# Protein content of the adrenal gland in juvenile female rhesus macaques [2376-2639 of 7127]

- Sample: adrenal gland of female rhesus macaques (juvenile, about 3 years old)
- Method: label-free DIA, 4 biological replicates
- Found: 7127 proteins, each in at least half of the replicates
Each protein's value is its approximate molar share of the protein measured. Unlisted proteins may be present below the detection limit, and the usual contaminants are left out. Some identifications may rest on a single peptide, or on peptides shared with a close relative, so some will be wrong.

Rank	Id	Protein name	Abundance (ppm)	Seen in
2376	SORL1	Sortilin-related receptor	25	4/4
2377	F6VD19		25	4/4
2378	EDC4	Enhancer of mRNA-decapping protein 4	25	4/4
2379	EGK_10515	Tubulin-folding cofactor B	25	4/4
2380	PLOD3	procollagen-lysine 5-dioxygenase	25	4/4
2381	F7F3H5		25	4/4
2382	SEC16A	Protein transport protein sec16	25	4/4
2383	A0A1D5QL47		25	4/4
2384	ARHGEF6	Rho guanine nucleotide exchange factor 6	25	4/4
2385	NENF	Neudesin	25	4/4
2386	TMEM11	Transmembrane protein 11	25	4/4
2387	AFM	Afamin	25	4/4
2388	NECAP1	Adaptin ear-binding coat-associated protein 1	25	4/4
2389	GIMAP5	GTPase, IMAP family member 5	25	4/4
2390	C9orf86	Rab-like protein 6	25	4/4
2391	SEC14L2	Mitochondrial fission process protein 1	25	4/4
2392	TMEM126B	Transmembrane protein 126B	25	4/4
2393	RAB1A	RAB1A, member RAS onco family	25	4/4
2394	EGK_13448	WD repeat domain phosphoinositide-interacting protein 2	25	4/4
2395	USP7	Ubiquitin carboxyl-terminal hydrolase 7	25	4/4
2396	CLPB	Mitochondrial disaggregase	25	4/4
2397	PABPC5	Polyadenylate-binding protein 5	25	4/4
2398	F7HE56		25	3/4
2399	PGM5	Phosphoglucomutase 5	25	4/4
2400	PTGFRN	Prostaglandin F2 receptor negative regulator	25	4/4
2401	TAGLN3	Transgelin	25	4/4
2402	TBX3	T-box transcription factor 3	25	3/4
2403	MVK	Mevalonate kinase	25	4/4
2404	EGK_06745	Malic enzyme	25	4/4
2405	RANGAP1	Ran GTPase-activating protein 1	25	4/4
2406	ENOPH1	Enolase-phosphatase E1	25	4/4
2407	F7DTM2		25	4/4
2408	FAM115A	Protein FAM115A isoform 1	25	4/4
2409	A0A1D5RHG2		25	4/4
2410	EGK_09273	von Willebrand factor A domain-containing protein 8	24	4/4
2411	EGK_10413	Peptidyl-prolyl cis-trans isomerase	24	4/4
2412	IKBKAP	Elongator complex protein 1	24	4/4
2413	CRIP1	Cysteine-rich protein 1	24	4/4
2414	ATXN10	Ataxin-10	24	4/4
2415	DHODH	Haptoglobin	24	2/4
2416	ABCE1	ATP-binding cassette sub-family E member 1	24	4/4
2417	UBR2	E3 ubiquitin-protein ligase	24	3/4
2418	IAH1	Isoamyl acetate-hydrolyzing esterase 1 homolog	24	4/4
2419	MRPL13	Large ribosomal subunit protein uL13m	24	4/4
2420	EEA1	Early endosome antigen 1	24	4/4
2421	SEPTIN10	Septin 10	24	4/4
2422	F11R	Junctional adhesion molecule A	24	4/4
2423	BCLAF1	BCL2 associated transcription factor 1	24	4/4
2424	TGFBR3	Transforming growth factor beta receptor type 3	24	4/4
2425	WARS2	Tryptophan--tRNA ligase, mitochondrial	24	4/4
2426	LHPP	Phospholysine phosphohistidine inorganic pyrophosphate phosphatase	24	4/4
2427	PPIL1	Peptidyl-prolyl cis-trans isomerase	24	4/4
2428	PKN1	Serine/threonine-protein kinase N1	24	4/4
2429	A0A1D5R033		24	4/4
2430	ELP5	Elongator complex protein 5	24	3/4
2431	TMX2	Thioredoxin-related transmembrane protein 2	24	4/4
2432	A0A1D5Q6N4		24	4/4
2433	KANSL1L	Long-chain specific acyl-CoA dehydrogenase, mitochondrial	24	4/4
2434	EGK_08755	Cytochrome c oxidase assembly factor 3	24	4/4
2435	EGK_09827	WD repeat-containing protein 18	24	4/4
2436	SRRM1	Serine and arginine repetitive matrix 1	24	4/4
2437	FAM98A	Family with sequence similarity 98 member A	24	4/4
2438	SCRN3	Secernin 3	24	4/4
2439	SHPK	Sedoheptulokinase	24	4/4
2440	SKIC2	Superkiller complex protein 2	24	4/4
2441	A0A1D5QG54		24	4/4
2442	A0A1D5Q043		24	4/4
2443	DDX46	Probable ATP-dependent RNA helicase DDX46	24	4/4
2444	SERPINF2	Serpin family F member 2	24	4/4
2445	FLNC	Filamin C	24	4/4
2446	F6XVV5		24	4/4
2447	F7GQR6		24	4/4
2448	RBM10	RNA binding motif protein 10	24	4/4
2449	EGK_10308	procollagen galactosyltransferase	24	4/4
2450	F7GS25		24	4/4
2451	TMX3	Protein disulfide-isomerase TMX3	24	4/4
2452	EGK_02109	Nidogen-1	24	4/4
2453	PTPN23	Tyrosine-protein phosphatase non-receptor type 23	24	4/4
2454	EGK_21273	Ig-like domain-containing protein	24	4/4
2455	ERO1A	ERO1-like protein alpha	24	4/4
2456	LOC720345	Gamma-glutamyltransferase 5	24	2/4
2457	DMGDH	Dimethylglycine dehydrogenase, mitochondrial	24	4/4
2458	I2CYW8		24	4/4
2459	RSL1D1	Ribosomal L1 domain-containing protein 1	24	4/4
2460	CFH-L	Complement factor H-like protein	24	4/4
2461	H9YWU5		24	4/4
2462	A0A1D5RB04		24	4/4
2463	CHDH	Choline dehydrogenase	24	4/4
2464	SREK1	Splicing regulatory glutamic acid and lysine rich protein 1	24	4/4
2465	MAIP1	Matrix AAA peptidase interacting protein 1	24	4/4
2466	ALDH3B1	Aldehyde dehydrogenase	24	4/4
2467	GNE	Bifunctional UDP-N-acetylglucosamine 2-epimerase/N-acetylmannosamine kinase	24	4/4
2468	EIF4G3	Eukaryotic translation initiation factor 4 gamma 3	24	4/4
2469	SNTB2	Beta-2-syntrophin	23	4/4
2470	HSPA13	Heat shock 70 kDa protein 13	23	4/4
2471	VPS4B	vesicle-fusing ATPase	23	4/4
2472	PDXDC1	Pyridoxal-dependent decarboxylase domain-containing protein 1	23	4/4
2473	SNAPIN	SNARE-associated protein Snapin	23	4/4
2474	ABCA8	ATP binding cassette subfamily A member 8	23	4/4
2475	CCDC47	PAT complex subunit CCDC47	23	4/4
2476	A0A1D5QA12		23	4/4
2477	MYL1	Myosin light chain 1/3, skeletal muscle isoform	23	4/4
2478	GALE	UDP-glucose 4-epimerase	23	4/4
2479	EGK_13124	Mitochondrial inner membrane m-AAA protease component paraplegin	23	4/4
2480	GAPVD1	GTPase-activating protein and VPS9 domain-containing protein 1	23	4/4
2481	SLC44A2	Choline transporter-like protein	23	4/4
2482	SERPINF1	Serpin family F member 1	23	4/4
2483	A0A1D5QAW8		23	4/4
2484	FITM2	Fat storage-inducing transmembrane protein 2	23	4/4
2485	CBX3	Chromobox 3	23	4/4
2486	A0A0H4LFI5	Immunglobulin light chain variable region	23	4/4
2487	A0A1D5R1Y1		23	4/4
2488	A0A1D5Q7D1		23	4/4
2489	PARP4	Poly [ADP-ribose] polymerase	23	4/4
2490	GTF2A1	Ral transcription factor IIA subunit 1	23	4/4
2491	EGK_11038	Leukocyte receptor cluster member 4	23	4/4
2492	EGK_06290	RRM domain-containing protein	23	4/4
2493	ABR	Active breakpoint cluster region-related protein	23	4/4
2494	QNG1	Queuosine 5'-phosphate N-glycosylase/hydrolase	23	4/4
2495	NAE1	NEDD8-activating enzyme E1 regulatory subunit	23	4/4
2496	FKBP7	peptidylprolyl isomerase	23	4/4
2497	NGLY1	Peptide-N(4)-(N-acetyl-beta-glucosaminyl)asparagine amidase	23	4/4
2498	CDV3	Protein CDV3 homolog isoform b	23	4/4
2499	F6SC78		23	4/4
2500	LOC711061	Alcohol dehydrogenase 1B (class I), beta polypeptide	23	4/4
2501	EGK_05830	Mitochondrial glutamate carrier 1	23	4/4
2502	ABI1	Abl interactor 1	23	4/4
2503	SEC24D	SEC24 homolog D, COPII coat complex component	23	4/4
2504	WASF2	Wiskott-Aldrich syndrome protein family member	23	4/4
2505	A0A1D5QCH9		23	4/4
2506	B4GAT1	Beta-1,4-glucuronyltransferase 1	23	3/4
2507	STX4	Syntaxin-4	23	4/4
2508	F6ZWZ7		23	4/4
2509	A0A1D5R044		23	4/4
2510	SDSL	L-serine deaminase	23	4/4
2511	MRPL53	Large ribosomal subunit protein mL53	23	4/4
2512	PSMB7	Proteasome subunit beta	23	4/4
2513	ATP6V1G1	V-type proton ATPase subunit G	23	4/4
2514	MRE11	Double-strand break repair protein	23	4/4
2515	ANXA3	Annexin	23	4/4
2516	CDK5RAP3	CDK5 regulatory subunit-associated protein 3	23	4/4
2517	A0A1D5R4E3		23	4/4
2518	GALNT2	Polypeptide N-acetylgalactosaminyltransferase	23	4/4
2519	LZIC	Protein LZIC	23	4/4
2520	DTD2	D-aminoacyl-tRNA deacylase 2	23	4/4
2521	PFAS	Phosphoribosylformylglycinamidine synthase	23	4/4
2522	EGK_07722	Endoplasmic reticulum metallopeptidase 1	23	4/4
2523	ARHGEF2	Rho guanine nucleotide exchange factor 2	22	4/4
2524	SEC63	Translocation protein SEC63 homolog	22	4/4
2525	A0A1D5Q686		22	4/4
2526	F6TLR3		22	4/4
2527	EGK_03638	LIM zinc-binding domain-containing protein	22	4/4
2528	GMDS	GDP-mannose 4,6 dehydratase	22	4/4
2529	Mamu-A	MHC class I antigen	22	4/4
2530	F7E2R8		22	3/4
2531	RBM25	RNA-binding protein 25	22	4/4
2532	TRAPPC4	Trafficking protein particle complex subunit	22	4/4
2533	IGF2R	Cation-independent mannose-6-phosphate receptor	22	4/4
2534	MANBA	Beta-mannosidase	22	4/4
2535	COA4	Coiled-coil-helix-coiled-coil-helix domain-containing protein 8	22	4/4
2536	M6PR	Cation-dependent mannose-6-phosphate receptor	22	4/4
2537	A0A1D5Q7E8		22	4/4
2538	A0A1D5QMW6		22	4/4
2539	ABCB7	Iron-sulfur clusters transporter ABCB7, mitochondrial	22	4/4
2540	NUBP2	NUBP iron-sulfur cluster assembly factor 2, cytosolic	22	4/4
2541	MRPL15	Large ribosomal subunit protein uL15m	22	4/4
2542	CUL1	Cullin 1	22	4/4
2543	LRRC57	Leucine-rich repeat-containing protein 57	22	4/4
2544	C8H8orf82	Chromosome 8 C8orf82 homolog	22	4/4
2545	LOC714675	LRRC37A/B like protein 1 C-terminal domain-containing protein	22	4/4
2546	NEFL	Neurofilament light polypeptide	22	4/4
2547	A0A1Z2TI00	Immunglobulin light chain variable region	22	4/4
2548	MEMO1	Protein MEMO1	22	4/4
2549	A0A0H4LDP9	Immunglobulin light chain variable region	22	4/4
2550	TRMT10C	tRNA methyltransferase 10 homolog C	22	4/4
2551	PPFIBP1	PPFIA binding protein 1	22	4/4
2552	F7GXY5		22	3/4
2553	ARHGAP36	Rho GTPase activating protein 36	22	3/4
2554	OAS1	2'-5' oligoadenylate synthase	22	3/4
2555	A0A1D5Q284		22	4/4
2556	JAGN1	Protein jagunal homolog 1	22	4/4
2557	MED30	Mediator of RNA polymerase II transcription subunit 30	22	4/4
2558	CLCC1	Chloride channel CLIC-like protein 1	22	4/4
2559	RAB3GAP2	RAB3 GTPase activating non-catalytic protein subunit 2	22	4/4
2560	NDST1	N-deacetylase and N-sulfotransferase 1	22	4/4
2561	DUT	Deoxyuridine 5'-triphosphate nucleotidohydrolase	22	4/4
2562	RTCA	RNA 3'-terminal phosphate cyclase	22	4/4
2563	FTO	Alpha-ketoglutarate-dependent dioxygenase FTO	22	4/4
2564	STYXL1	Serine/threonine/tyrosine interacting like 1	22	4/4
2565	ACBD3	Golgi resident protein GCP60	22	4/4
2566	UBE2E1	E2 ubiquitin-conjugating enzyme	22	3/4
2567	A0A1D5QF89		22	4/4
2568	EGK_13352	Large ribosomal subunit protein mL39	22	4/4
2569	NCKAP1L	NCK associated protein 1 like	22	3/4
2570	COPG2	Coatomer subunit gamma	22	4/4
2571	F7CKN8		22	4/4
2572	CCNH	Cyclin-H	22	2/4
2573	PEA15	Astrocytic phosphoprotein PEA-15	22	4/4
2574	COPE	Coatomer subunit epsilon	22	4/4
2575	CCDC93	Coiled-coil domain-containing protein 93	22	4/4
2576	MIPEP	Mitochondrial intermediate peptidase	22	4/4
2577	TRAPPC1	Potassium voltage-gated channel subfamily A regulatory beta subunit 3	22	4/4
2578	DLC1	Rho GTPase-activating protein 7	22	2/4
2579	CDK9	Cyclin-dependent kinase 9	22	4/4
2580	SNAP91	Clathrin coat assembly protein AP180	22	4/4
2581	ITPA	Inosine triphosphate pyrophosphatase	22	4/4
2582	EXOC4	Exocyst complex component Sec8	22	4/4
2583	MFN1	Mitofusin 1	22	4/4
2584	ELMOD2	ELMO domain containing 2	22	4/4
2585	EGK_06328	Tetraspanin	22	4/4
2586	F7GWU2		22	4/4
2587	NIF3L1	NIF3-like protein 1	22	4/4
2588	RANBP2	E3 SUMO-protein ligase RanBP2	22	4/4
2589	MAPKAPK2	non-specific serine/threonine protein kinase	22	4/4
2590	F7G8J6		22	4/4
2591	A0A1D5QDE4		22	4/4
2592	A0A1D5QSX5		22	4/4
2593	SNX18	Sorting nexin 18	21	4/4
2594	A0A1D5R7Q3		21	4/4
2595	RNMTL1	RNA methyltransferase-like protein 1	21	4/4
2596	A0A1D5Q8Z6		21	4/4
2597	PRC1	Protein regulator of cytokinesis 1	21	4/4
2598	EGK_02840	Ig-like domain-containing protein	21	4/4
2599	FLII	Protein flightless-1 homolog	21	4/4
2600	A0A1D5R6M4		21	4/4
2601	A0A1D5RAG9		21	3/4
2602	LOC693357	Collagen alpha-4(VI) chain-like	21	4/4
2603	A0A1D5Q2H6		21	4/4
2604	PBDC1	Polysaccharide biosynthesis domain containing 1	21	4/4
2605	TIMM22	Mitochondrial import inner membrane translocase subunit TIM22	21	4/4
2606	AVEN	Apoptosis and caspase activation inhibitor	21	3/4
2607	PNMAL2	PNMA-like protein 2	21	4/4
2608	A0A0H4LFN4	Immunglobulin light chain variable region	21	4/4
2609	MRPL37	Large ribosomal subunit protein mL37	21	4/4
2610	A0A1D5QCP1		21	4/4
2611	F2	Prothrombin	21	4/4
2612	A0A1D5QDY6		21	4/4
2613	A0A1D5R9F9		21	4/4
2614	NUDT12	NAD-capped RNA hydrolase NUDT12	21	4/4
2615	EGK_14674	Small ribosomal subunit protein mS40	21	4/4
2616	F6R5H2		21	4/4
2617	TEP1	Telomerase protein component 1	21	4/4
2618	BAK1	Bcl-2 homologous antagonist/killer	21	4/4
2619	KDM1A	Lysine-specific histone demethylase	21	4/4
2620	SLK	non-specific serine/threonine protein kinase	21	4/4
2621	A0A1D5Q761		21	4/4
2622	ACP6	Lysophosphatidic acid phosphatase type 6	21	4/4
2623	CTSH	Pro-cathepsin H	21	4/4
2624	PDK3	Protein-serine/threonine kinase	21	4/4
2625	SLC27A1	Arachidonate--CoA ligase	21	4/4
2626	EGK_12150	3-oxoacyl-[acyl-carrier-protein] synthase, mitochondrial	21	4/4
2627	A0A1D5R4U3		21	4/4
2628	A0A1D5QXF3		21	4/4
2629	ARMC5	Armadillo repeat containing 5	21	4/4
2630	KRTCAP2	Dolichyl-diphosphooligosaccharide--protein glycosyltransferase subunit KCP2	21	4/4
2631	A0A1D5RD96		21	4/4
2632	A0A1D5QJJ6		21	4/4
2633	AKAP7	A-kinase anchoring protein 7	21	4/4
2634	UFD1	Ubiquitin recognition factor in ER associated degradation 1	21	4/4
2635	A0A1D5QED4		21	4/4
2636	ABHD6	Monoacylglycerol lipase ABHD6	21	4/4
2637	EGK_20910	Triosephosphate isomerase	21	4/4
2638	PARS2	Probable proline--tRNA ligase, mitochondrial	21	4/4
2639	SCD5	Stearoyl-CoA desaturase 5	21	3/4